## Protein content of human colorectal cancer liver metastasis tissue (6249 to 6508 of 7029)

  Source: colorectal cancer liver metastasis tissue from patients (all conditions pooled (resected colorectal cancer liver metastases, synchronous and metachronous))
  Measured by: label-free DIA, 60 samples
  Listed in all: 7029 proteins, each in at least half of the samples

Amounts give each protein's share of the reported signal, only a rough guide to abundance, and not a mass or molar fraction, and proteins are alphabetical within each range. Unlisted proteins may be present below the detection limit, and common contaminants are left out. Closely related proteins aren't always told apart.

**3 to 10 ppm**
AAGAB (Alpha- and gamma-adaptin-binding protein p34) [Q6PD74]; ABCA6 (ATP-binding cassette sub-family A member 6) [Q8N139]; ABLIM2 (Actin-binding LIM protein 2) [Q6H8Q1]; ACOT4 (Peroxisomal succinyl-coenzyme A thioesterase) [Q8N9L9]; ACTR5 (Actin-related protein 5) [Q9H9F9]; ADCK1 (AarF domain-containing protein kinase 1) [Q86TW2]; ADCK5 (Uncharacterized aarF domain-containing protein kinase 5) [Q3MIX3]; ADD2 (Beta-adducin) [P35612]; ADGRF5 (Adhesion G protein-coupled receptor F5) [Q8IZF2]; ADH7 (All-trans-retinol dehydrogenase [NAD(+)] ADH7) [P40394]; AGAP2 (Arf-GAP with GTPase, ANK repeat and PH domain-containing protein 2) [Q99490].
ANAPC10 (Anaphase-promoting complex subunit 10) [Q9UM13]; ANKS4B (Ankyrin repeat and SAM domain-containing protein 4B) [Q8N8V4]; ANXA8L1/ANXA8 (Annexin A8-like protein 1) [Q5VT79]; AOAH (Acyloxyacyl hydrolase) [P28039]; AP3M2 (AP-3 complex subunit mu-2) [P53677]; AP5B1 (AP-5 complex subunit beta-1) [Q2VPB7]; APBB2 (Amyloid beta precursor protein binding family B member 2) [Q92870]; APOBEC3G (DNA dC->dU-editing enzyme APOBEC-3G) [Q9HC16]; ARFRP1 (ADP-ribosylation factor-related protein 1) [Q13795]; ASAP2 (Arf-GAP with SH3 domain, ANK repeat and PH domain-containing protein 2) [O43150]; ATAD2 (ATPase family AAA domain-containing protein 2) [Q6PL18].
ATL1 (Atlastin-1) [Q8WXF7]; ATP11C (Phospholipid-transporting ATPase IG) [Q8NB49]; ATRAID (All-trans retinoic acid-induced differentiation factor) [Q6UW56]; BRAP (BRCA1-associated protein) [Q7Z569]; BRAT1 (Integrator complex assembly factor BRAT1) [Q6PJG6]; BSCL2 (Seipin) [Q96G97]; BUD13 (BUD13 homolog) [Q9BRD0]; C2CD2L (Phospholipid transfer protein C2CD2L) [O14523]; CA12 (Carbonic anhydrase 12) [O43570]; CACUL1 (CDK2-associated and cullin domain-containing protein 1) [Q86Y37]; CALB2 (Calretinin) [P22676].
CAMK1 (Calcium/calmodulin-dependent protein kinase type 1) [Q14012]; CAMKK2 (Calcium/calmodulin-dependent protein kinase kinase 2) [Q96RR4]; CCNL1 (Cyclin-L1) [Q9UK58]; CD4 (T-cell surface glycoprotein CD4) [P01730]; CDHR2 (Cadherin-related family member 2) [Q9BYE9]; CDX1 (Homeobox protein CDX-1) [P47902]; CDYL (Chromodomain Y-like protein) [Q9Y232]; CENPC (Centromere protein C) [Q03188]; CEP41 (Centrosomal protein of 41 kDa) [Q9BYV8]; CETP (Cholesteryl ester transfer protein) [P11597]; CFTR (Cystic fibrosis transmembrane conductance regulator) [P13569].
CHD7 (Chromodomain-helicase-DNA-binding protein 7) [Q9P2D1]; CHPT1 (Cholinephosphotransferase 1) [Q8WUD6]; CHTF18 (Chromosome transmission fidelity protein 18 homolog) [Q8WVB6]; CILP (Cartilage intermediate layer protein 1) [O75339]; CISD3 (CDGSH iron-sulfur domain-containing protein 3, mitochondrial) [P0C7P0]; CLEC12A (C-type lectin domain family 12 member A) [Q5QGZ9]; CLIC6 (Chloride intracellular channel protein 6) [Q96NY7]; CMIP (C-Maf-inducing protein) [Q8IY22]; CMTM8 (CKLF-like MARVEL transmembrane domain-containing protein 8) [Q8IZV2]; CMTR2 (Cap-specific mRNA (nucleoside-2'-O-)-methyltransferase 2) [Q8IYT2]; CNOT6L (CCR4-NOT transcription complex subunit 6-like) [Q96LI5].
COL28A1 (Collagen alpha-1(XXVIII) chain) [Q2UY09]; COLEC10 (Collectin-10) [Q9Y6Z7]; COLGALT2 (Procollagen galactosyltransferase 2) [Q8IYK4]; CPM (Carboxypeptidase M) [P14384]; CREBBP (CREB-binding protein) [Q92793]; CRTC1 (CREB-regulated transcription coactivator 1) [Q6UUV9]; CXXC1 (CXXC-type zinc finger protein 1) [Q9P0U4]; CYHR1 (Cysteine and histidine-rich protein 1) [Q6ZMK1]; CYP7B1 (Cytochrome P450 7B1) [O75881]; DAPK2 (Death-associated protein kinase 2) [Q9UIK4]; DCLK1 (Serine/threonine-protein kinase DCLK1) [O15075].
DDA1 (DET1- and DDB1-associated protein 1) [Q9BW61]; DENND11 (DENN domain-containing protein 11) [A4D1U4]; DENND1A (DENN domain-containing protein 1A) [Q8TEH3]; DHX33 (ATP-dependent RNA helicase DHX33) [Q9H6R0]; DHX40 (Probable ATP-dependent RNA helicase DHX40) [Q8IX18]; DMXL1 (DmX-like protein 1) [Q9Y485]; DNAJB9 (DnaJ homolog subfamily B member 9) [Q9UBS3]; DNASE1L1 (Deoxyribonuclease-1-like 1) [P49184]; DNMBP (Dynamin-binding protein) [Q6XZF7]; DOCK4 (Dedicator of cytokinesis protein 4) [Q8N1I0]; DSCAML1 (Cell adhesion molecule DSCAML1) [Q8TD84].
DUS2 (tRNA-dihydrouridine(20) synthase [NAD(P)+]-like) [Q9NX74]; DUSP22 (Dual specificity protein phosphatase 22) [Q9NRW4]; ECM2 (Extracellular matrix protein 2) [O94769]; EGFL7 (Epidermal growth factor-like protein 7) [Q9UHF1]; EXOG (Nuclease EXOG, mitochondrial) [Q9Y2C4]; EXT1 (Exostosin-1) [Q16394]; FA2H (Fatty acid 2-hydroxylase) [Q7L5A8]; FAM185A (Protein FAM185A) [Q8N0U4]; FAM83F (Protein FAM83F) [Q8NEG4]; FANCI (Fanconi anemia group I protein) [Q9NVI1]; FASTKD1 (FAST kinase domain-containing protein 1, mitochondrial) [Q53R41].
FBXL12 (F-box/LRR-repeat protein 12) [Q9NXK8]; FBXO4 (F-box only protein 4) [Q9UKT5]; FGFR1OP2 (FGFR1 oncogene partner 2) [Q9NVK5]; FOSL2 (Fos-related antigen 2) [P15408]; FRRS1 (Ferric-chelate reductase 1) [Q6ZNA5]; FSTL1 (Follistatin-related protein 1) [Q12841]; GATA4/GATA6 (Transcription factor GATA-4) [P43694]; GATC (Glutamyl-tRNA(Gln) amidotransferase subunit C, mitochondrial) [O43716]; GBP5 (Guanylate-binding protein 5) [Q96PP8]; GCFC2 (Intron Large complex component GCFC2) [P16383]; GDPD1 (Lysophospholipase D GDPD1) [Q8N9F7].
GFPT2 (Glutamine--fructose-6-phosphate aminotransferase [isomerizing] 2) [O94808]; GGT7 (Glutathione hydrolase 7) [Q9UJ14]; GIMAP7 (GTPase IMAP family member 7) [Q8NHV1]; GPAT4 (Glycerol-3-phosphate acyltransferase 4) [Q86UL3]; GPATCH8 (G patch domain-containing protein 8) [Q9UKJ3]; GPR180 (Integral membrane protein GPR180) [Q86V85]; GPSM3 (G-protein-signaling modulator 3) [Q9Y4H4]; GRAP2 (GRB2-related adapter protein 2) [O75791]; GSDMA (Gasdermin-A) [Q96QA5]; GSTCD (Glutathione S-transferase C-terminal domain-containing protein) [Q8NEC7]; HBQ1 (Hemoglobin subunit theta-1) [P09105].
HLA-C (HLA class I histocompatibility antigen, C alpha chain) [P10321]; HMCES (Abasic site processing protein HMCES) [Q96FZ2]; HOMER3 (Homer protein homolog 3) [Q9NSC5]; HPDL (4-hydroxyphenylpyruvate dioxygenase-like protein) [Q96IR7]; HSCB (Iron-sulfur cluster co-chaperone protein HscB) [Q8IWL3]; IFRD2 (Interferon-related developmental regulator 2) [Q12894]; INPP5A (Inositol polyphosphate-5-phosphatase A) [Q14642]; ISCA1 (Iron-sulfur cluster assembly 1 homolog, mitochondrial) [Q9BUE6]; ITGB6 (Integrin beta-6) [P18564]; JMJD8 (JmjC domain-containing protein 8) [Q96S16]; KATNB1 (Katanin p80 WD40 repeat-containing subunit B1) [Q9BVA0].
KCTD10 (BTB/POZ domain-containing adapter for CUL3-mediated RhoA degradation protein 3) [Q9H3F6]; KCTD21/KCTD1 (BTB/POZ domain-containing protein KCTD21) [Q4G0X4]; KDM6A/UTY (Lysine-specific demethylase 6A) [O15550]; KLF5 (Krueppel-like factor 5) [Q13887]; LDLRAP1 (Low density lipoprotein receptor adapter protein 1) [Q5SW96]; LIMK2 (LIM domain kinase 2) [P53671]; LIN7A (Protein lin-7 homolog A) [O14910]; LRCH3 (DISP complex protein LRCH3) [Q96II8]; LRRC25 (Leucine-rich repeat-containing protein 25) [Q8N386]; LRRC32 (Transforming growth factor beta activator LRRC32) [Q14392]; LRRK2 (Leucine-rich repeat serine/threonine-protein kinase 2) [Q5S007].
LYRM2 (LYR motif-containing protein 2) [Q9NU23]; MAF1 (Repressor of RNA polymerase III transcription MAF1 homolog) [Q9H063]; MBD3 (Methyl-CpG-binding domain protein 3) [O95983]; MED20 (Mediator of RNA polymerase II transcription subunit 20) [Q9H944]; MMRN1 (Multimerin-1) [Q13201]; MRM2 (rRNA methyltransferase 2, mitochondrial) [Q9UI43]; MST1R (Macrophage-stimulating protein receptor) [Q04912]; MTARC1 (Mitochondrial amidoxime-reducing component 1) [Q5VT66]; MTERF3 (Transcription termination factor 3, mitochondrial) [Q96E29]; MTMR10 (Myotubularin-related protein 10) [Q9NXD2]; MTMR12 (Myotubularin-related protein 12) [Q9C0I1].
MTRR (Methionine synthase reductase) [Q9UBK8]; MYEF2 (Myelin expression factor 2) [Q9P2K5]; MYORG (Myogenesis-regulating glycosidase) [Q6NSJ0]; NAIP (Baculoviral IAP repeat-containing protein 1) [Q13075]; NDFIP2 (NEDD4 family-interacting protein 2) [Q9NV92]; NDUFAB1 (Acyl carrier protein, mitochondrial) [O14561]; NDUFAF5 (Arginine-hydroxylase NDUFAF5, mitochondrial) [Q5TEU4]; NEDD1 (Protein NEDD1) [Q8NHV4]; NEK3 (Serine/threonine-protein kinase Nek3) [P51956]; NFKBIA (NF-kappa-B inhibitor alpha) [P25963]; NGFR (Tumor necrosis factor receptor superfamily member 16) [P08138].
NR3C1 (Glucocorticoid receptor) [P04150]; NRBP2 (Nuclear receptor-binding protein 2) [Q9NSY0]; NSMAF (Protein FAN) [Q92636]; NSMCE1 (Non-structural maintenance of chromosomes element 1 homolog) [Q8WV22]; NSMCE3 (Non-structural maintenance of chromosomes element 3 homolog) [Q96MG7]; NSMCE4A (Non-structural maintenance of chromosomes element 4 homolog A) [Q9NXX6]; NUDT18 (8-oxo-dGDP phosphatase NUDT18) [Q6ZVK8]; OMA1 (Metalloendopeptidase OMA1, mitochondrial) [Q96E52]; ORMDL2 (ORM1-like protein 2) [Q53FV1]; PAN2 (PAN2-PAN3 deadenylation complex catalytic subunit PAN2) [Q504Q3]; PAN3 (PAN2-PAN3 deadenylation complex subunit PAN3) [Q58A45].
PAXIP1 (PAX-interacting protein 1) [Q6ZW49]; PHACTR4 (Phosphatase and actin regulator 4) [Q8IZ21]; PIGG (GPI ethanolamine phosphate transferase 2, catalytic subunit) [Q5H8A4]; POLR3E (DNA-directed RNA polymerase III subunit RPC5) [Q9NVU0]; POP4 (Ribonuclease P protein subunit p29) [O95707]; PPIP5K1 (Inositol hexakisphosphate and diphosphoinositol-pentakisphosphate kinase 1) [Q6PFW1]; PTK6 (Protein-tyrosine kinase 6) [Q13882]; PTS (6-pyruvoyl tetrahydrobiopterin synthase) [Q03393]; RAB19 (Ras-related protein Rab-19) [A4D1S5]; RABL2A/RABL2B (Rab-like protein 2A) [Q9UBK7]; RAD18 (E3 ubiquitin-protein ligase RAD18) [Q9NS91].
RAPGEF6 (Rap guanine nucleotide exchange factor 6) [Q8TEU7]; RBM4B (RNA-binding protein 4B) [Q9BQ04]; RBM6 (RNA-binding protein 6) [P78332]; RELB (Transcription factor RelB) [Q01201]; RHOF (Rho-related GTP-binding protein RhoF) [Q9HBH0]; RNASEL (2-5A-dependent ribonuclease) [Q05823]; RNF181 (E3 ubiquitin-protein ligase RNF181) [Q9P0P0]; RNF2 (E3 ubiquitin-protein ligase RING2) [Q99496]; RNGTT (mRNA-capping enzyme) [O60942]; RPS6KA5 (Ribosomal protein S6 kinase alpha-5) [O75582]; RTL8B/RTL8C/RTL8A (Retrotransposon Gag-like protein 8B) [Q17RB0].
SAMD4B (Protein Smaug homolog 2) [Q5PRF9]; SAP30L (Histone deacetylase complex subunit SAP30L) [Q9HAJ7]; SARM1 (NAD(+) hydrolase SARM1) [Q6SZW1]; SELENOM (Selenoprotein M) [Q8WWX9]; SELL (L-selectin) [P14151]; SERINC3 (Serine incorporator 3) [Q13530]; SFSWAP (Splicing factor, suppressor of white-apricot homolog) [Q12872]; SGPP1 (Sphingosine-1-phosphate phosphatase 1) [Q9BX95]; SHKBP1 (SH3KBP1-binding protein 1) [Q8TBC3]; SLC30A5 (Proton-coupled zinc antiporter SLC30A5) [Q8TAD4]; SLC31A1 (High affinity copper uptake protein 1) [O15431].
SLC35A1 (CMP-sialic acid transporter) [P78382]; SLC35C1 (GDP-fucose transporter 1) [Q96A29]; SLU7 (Pre-mRNA-splicing factor SLU7) [O95391]; SMAD4 (Mothers against decapentaplegic homolog 4) [Q13485]; SMC5 (Structural maintenance of chromosomes protein 5) [Q8IY18]; SMIM12 (Small integral membrane protein 12) [Q96EX1]; SMIM22 (Small integral membrane protein 22) [K7EJ46]; SMIM7 (Small integral membrane protein 7) [Q9BQ49]; SNRNP27 (U4/U6.U5 small nuclear ribonucleoprotein 27 kDa protein) [Q8WVK2]; SNX11 (Sorting nexin-11) [Q9Y5W9]; SNX29 (Sorting nexin-29) [Q8TEQ0].
SOX18/SOX17/SOX9/… (Transcription factor SOX-18) [P35713]; SRFBP1 (Serum response factor-binding protein 1) [Q8NEF9]; SRGN (Serglycin) [P10124]; STAMBPL1 (AMSH-like protease) [Q96FJ0]; STAT5A (Signal transducer and activator of transcription 5A) [P42229]; STS (Steryl-sulfatase) [P08842]; SYT7 (Synaptotagmin-7) [O43581]; SYTL2 (Synaptotagmin-like protein 2) [Q9HCH5]; TAF5 (Transcription initiation factor TFIID subunit 5) [Q15542]; TARBP2 (RISC-loading complex subunit TARBP2) [Q15633]; THAP11 (THAP domain-containing protein 11) [Q96EK4].
THEM4 (Acyl-coenzyme A thioesterase THEM4) [Q5T1C6]; TLCD4 (TLC domain-containing protein 4) [Q96MV1]; TM6SF1 (Transmembrane 6 superfamily member 1) [Q9BZW5]; TMC6 (Transmembrane channel-like protein 6) [Q7Z403]; TMCC1 (Transmembrane and coiled-coil domains protein 1) [O94876]; TMEM176A (Transmembrane protein 176A) [Q96HP8]; TMEM181 (Transmembrane protein 181) [Q9P2C4]; TMEM209 (Transmembrane protein 209) [Q96SK2]; TMEM63B (Mechanosensitive cation channel TMEM63B) [Q5T3F8]; TPST2 (Protein-tyrosine sulfotransferase 2) [O60704]; TRAM2 (Translocating chain-associated membrane protein 2) [Q15035].
TRIM24 (Transcription intermediary factor 1-alpha) [O15164]; TRIT1 (tRNA dimethylallyltransferase) [Q9H3H1]; TRMU (Mitochondrial tRNA-specific 2-thiouridylase 1) [O75648]; TSPYL1 (Testis-specific Y-encoded-like protein 1) [Q9H0U9]; TTC13 (Tetratricopeptide repeat protein 13) [Q8NBP0]; TTPAL (Alpha-tocopherol transfer protein-like) [Q9BTX7]; TYK2 (Non-receptor tyrosine-protein kinase TYK2) [P29597]; TYW1/TYW1B (S-adenosyl-L-methionine-dependent tRNA 4-demethylwyosine synthase TYW1) [Q9NV66]; TYW5 (tRNA wybutosine-synthesizing protein 5) [A2RUC4]; UBR3 (E3 ubiquitin-protein ligase UBR3) [Q6ZT12]; UHRF2 (E3 ubiquitin-protein ligase UHRF2) [Q96PU4].
UPRT (Uracil phosphoribosyltransferase homolog) [Q96BW1]; UQCC4 (Ubiquinol-cytochrome c reductase complex assembly factor 4) [Q4G0I0]; USP16 (Ubiquitin carboxyl-terminal hydrolase 16) [Q9Y5T5]; USP25 (Ubiquitin carboxyl-terminal hydrolase 25) [Q9UHP3]; VAMP4 (Vesicle-associated membrane protein 4) [O75379]; VEGFA (Vascular endothelial growth factor A, long form) [P15692]; VRK2 (Serine/threonine-protein kinase VRK2) [Q86Y07]; VRK3 (Serine/threonine-protein kinase VRK3) [Q8IV63]; WNK2 (Serine/threonine-protein kinase WNK2) [Q9Y3S1]; YJU2 (Splicing factor YJU2) [Q9BW85]; ZCCHC17 (Zinc finger CCHC domain-containing protein 17) [Q9NP64].
ZFAND6 (AN1-type zinc finger protein 6) [Q6FIF0]; ZFP91 (E3 ubiquitin-protein ligase ZFP91) [Q96JP5]; ZFYVE21 (Zinc finger FYVE domain-containing protein 21) [Q9BQ24]; ZKSCAN1 (Zinc finger protein with KRAB and SCAN domains 1) [P17029]; ZMAT2 (Zinc finger matrin-type protein 2) [Q96NC0]; ZNF148 (Zinc finger protein 148) [Q9UQR1]; ZNF830 (Zinc finger protein 830) [Q96NB3].